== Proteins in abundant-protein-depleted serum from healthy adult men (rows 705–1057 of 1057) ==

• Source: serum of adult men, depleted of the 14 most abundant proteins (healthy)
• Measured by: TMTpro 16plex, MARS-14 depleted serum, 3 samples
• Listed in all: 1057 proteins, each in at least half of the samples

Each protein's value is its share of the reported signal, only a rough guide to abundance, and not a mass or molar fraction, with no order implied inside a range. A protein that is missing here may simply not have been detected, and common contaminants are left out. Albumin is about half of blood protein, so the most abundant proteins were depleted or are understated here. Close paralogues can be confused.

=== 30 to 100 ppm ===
gene,protein id
ACTN4,O43707
ACTR3,P61158
ADAMDEC1,O15204
ADGRG2,Q8IZP9
ADH1A,P07327
ADH1B,P00325
ADH4,P08319
AKR1A1,P14550
APLP2,Q06481
ARHGAP1,Q07960
ARPC2,O15144
ARPC5,O15511
ASAH1,Q13510
ATF6B,Q99941
ATP6AP1,Q15904
B4GALT1,P15291
BASP1,P80723
BCAM,P50895
BGN,P21810
BLVRA,P53004
C1QTNF5,Q9BXJ0
CALM3,P0DP25
CANX,P27824
CBLN1,P23435
CCL14,Q16627
CCL16,O15467
CD46,P15529
CD59,P13987
CD81,P60033
CD9,P21926
CES3,Q6UWW8
CFHR4,Q92496
CHGB,P05060
CHST3,Q7LGC8
CILP,O75339
CLEC11A,Q9Y240
COTL1,Q14019
CRKL,P46109
CS,O75390
CSPG4,Q6UVK1
CST1,P01037
CSTB,P04080
CYB5A,P00167
CYTL1,Q9NRR1
DPP3,Q9NY33
EIF5A,P63241
ENO3,P13929
ESAM,Q96AP7
ETFA,P13804
FBN2,P35556
FBP1,P09467
FCGR2A,P12318
FGFR2,P21802
FGFR4,P22455
G6PD,P11413
GALNS,P34059
GBA1,P04062
GBE1,Q04446
GCNT2,Q8N0V5
GDF2,Q9UK05
GFUS,Q13630
GHR,P10912
GLDN,Q6ZMI3
GLG1,Q92896
GOT2,P00505
GP6,Q9HCN6
GPD1,P21695
GXYLT1,Q4G148
H1-3,P16402
HADHB,P55084
HAVCR2,Q8TDQ0
HBE1,P02100
HDGF,P51858
HEXA,P06865
HLA-B,P01889
HMBS,P08397
HPRT1,P00492
HSPA4,P34932
HSPA6,P17066
HYAL1,Q12794
IGDCC4,Q8TDY8
IGF1,P05019
IGHV4-4,A0A075B6R2
ITGA5,P08648
ITGAL,P20701
ITM2B,Q9Y287
JAG1,P78504
KCTD12,Q96CX2
LEPR,P48357
LIPG,Q9Y5X9
LMAN1,P49257
LOXL3,P58215
MAN2B1,O00754
MAN2B2,Q9Y2E5
MAPRE1,Q15691
MARCO,Q9UEW3
MB,P02144
MERTK,Q12866
MMP8,P22894
MPP1,Q00013
MPST,P25325
MST1L,Q2TV78
MYL1,P05976
NBL1,P41271
NELL2,Q99435
NPEPPS,P55786
NRXN3,Q9Y4C0
NTRK2,Q16620
NTRK3,Q16288
OSMR,Q99650
OTUB1,Q96FW1
PAPLN,O95428
PARK7,Q99497
PDHB,P11177
PDIA6,Q15084
PDLIM1,O00151
PGLS,O95336
PLD4,Q96BZ4
PLS3,P13797
PNLIP,P16233
PTK7,Q13308
PTPN6,P29350
PTPRD,P23468
RAB8B,Q92930
RAD23B,P54727
RAN,P62826
RAP1B,P61224
REG1A,P05451
REG3A,Q06141
RGMA,Q96B86
RNASE2,P10153
RPLP2,P05387
RTN4R,Q9BZR6
S100A12,P80511
S100A4,P26447
SCG3,Q8WXD2
SDC4,P31431
SEMA4D,Q92854
SERPINE2,P07093
SLC38A10,Q9HBR0
SLPI,P03973
SPINK1,P00995
ST6GAL1,P15907
SVEP1,Q4LDE5
TEK,Q02763
TMEM132C,Q8N3T6
TNFAIP6,P98066
TPM2,P07951
TPP1,O14773
TTN,Q8WZ42
TXNDC5,Q8NBS9
UBAC1,Q9BSL1
UBE2L3,P68036
UFM1,P61960
USP14,P54578
VASP,P50552
VAT1,Q99536
VCP,P55072
XYLT2,Q9H1B5
YWHAH,Q04917
YWHAQ,P27348

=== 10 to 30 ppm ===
gene name,protein id
ACAN,P16112
ACAT2,Q9BWD1
ACO1,P21399
ACTC1,P68032
ALDH2,P05091
ALDOC,P09972
AMY2B,P19961
ANGPTL8,Q6UXH0
ANP32B,Q92688
ANTXR2,P58335
ANXA2,P07355
ARPC1B,O15143
ARPC4,P59998
ARSA,P15289
ATF6,P18850
ATIC,P31939
AZU1,P20160
CALD1,Q05682
CAMP,P49913
CAPN2,P17655
CAPZB,P47756
CAVIN2,O95810
CBLN4,Q9NTU7
CCT6A,P40227
CD226,Q15762
CD34,P28906
CDH23,Q9H251
CEACAM1,P13688
CEMIP,Q8WUJ3
CHST12,Q9NRB3
CLC,Q05315
CLTC,Q00610
CNN2,Q99439
CNTN6,Q9UQ52
COL1A2,P08123
COL6A2,P12110
CORO1C,Q9ULV4
CPVL,Q9H3G5
CTSG,P08311
CTTN,Q14247
DCBLD2,Q96PD2
DIAPH1,O60610
DNAJC3,Q13217
EEF1A1,P68104
EEF1G,P26641
EHD1,Q9H4M9
EMILIN3,Q9NT22
ENO2,P09104
ENPP1,P22413
ESD,P10768
FBP2,O00757
FCGR3A,P08637
FDPS,P14324
FGL1,Q08830
GALNT6,Q8NCL4
GDI1,P31150
GLB1,P16278
GLRX3,O76003
GMFG,O60234
GRB2,P62993
GSTP1,P09211
H3-3A,P84243
HK3,P52790
HLA-C,P10321
HMCN2,Q8NDA2
HSP90AB1,P08238
HSP90AB4P,Q58FF6
HSPA13,P48723
IGHV4-34,P06331
IGKV4-1,P06312
IGLV7-46,A0A075B6I9
IL18BP,O95998
ILK,Q13418
ITGB2,P05107
ITGB3,P05106
LDLR,P01130
LGALS7,P47929
LPL,P06858
LSP1,P33241
MENT,Q9BUN1
MFAP4,P55083
MGAT2,Q10469
MGAT5,Q09328
MME,P08473
MMP19,Q99542
MPIG6B,O95866
MTPN,P58546
NDUFS1,P28331
NME2,P22392
NUCB2,P80303
OPCML,Q14982
OSCAR,Q8IYS5
PA2G4,Q9UQ80
PCBP2,Q15366
PCMT1,P22061
PDCD6,O75340
PGM1,P36871
PLA1A,Q53H76
PLA2G15,Q8NCC3
PLEK,P08567
PSMA2,P25787
PSMA6,P60900
PSMB1,P20618
PSMB3,P49720
PTGES3,Q15185
PYCARD,Q9ULZ3
QDPR,P09417
RAB11A,P62491
RAB27B,O00194
RAB7A,P51149
RAD23A,P54725
RNPEP,Q9H4A4
RPIA,P49247
S100A11,P31949
SEMA3A,Q14563
SEMA3F,Q13275
SIL1,Q9H173
SKAP2,O75563
SLITRK3,O94933
TANGO2,Q6ICL3
TCN1,P20061
THY1,P04216
TNFSF13B,Q9Y275
TREML1,Q86YW5
TUBB4A,P04350
TUFM,P49411
TXNL1,O43396
UQCRC1,P31930
UROD,P06132
VEGFC,P49767
ZYX,Q15942

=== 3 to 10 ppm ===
gene name,accession
ACHE,P22303
ACTR2,P61160
ARMH4,Q86TY3
BIN2,Q9UBW5
CAPN1,P07384
CAPZA1,P52907
CD48,P09326
CD58,P19256
CHIT1,Q13231
CPB1,P15086
CSRP1,P21291
CTSZ,Q9UBR2
DBNL,Q9UJU6
DPM3,Q9P2X0
DSP,P15924
ECE1,P42892
EEF2,P13639
EHD3,Q9NZN3
EIF4A1,P60842
EIF4E,P06730
FABP5,Q01469
FBLN2,P98095
FGFBP2,Q9BYJ0
FYB1,O15117
GLO1,Q04760
GOLM2,Q6P4E1
H1-5,P16401
HAGH,Q16775
HNRNPA1L2,Q32P51
HNRNPA2B1,P22626
IDE,P14735
ITFG1,Q8TB96
ITGA2,P17301
ITGA2B,P08514
LGALSL,Q3ZCW2
LIMS1,P48059
LMNA,P02545
LMNB1,P20700
MAPRE2,Q15555
MNDA,P41218
MYH3,P11055
MYL12B,O14950
NCAN,O14594
NECTIN3,Q9NQS3
PKLR,P30613
PREP,P48147
PSMF1,Q92530
RAB8A,P61006
ROBO1,Q9Y6N7
SCARA5,Q6ZMJ2
SEZ6L,Q9BYH1
SH3BGRL2,Q9UJC5
SH3BGRL3,Q9H299
SORT1,Q99523
TBCA,O75347
TREML2,Q5T2D2
USP15,Q9Y4E8
USP5,P45974

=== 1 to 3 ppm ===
gene name,accession
LY6G6F,Q5SQ64
NAP1L1,P55209
PPP1CA,P62136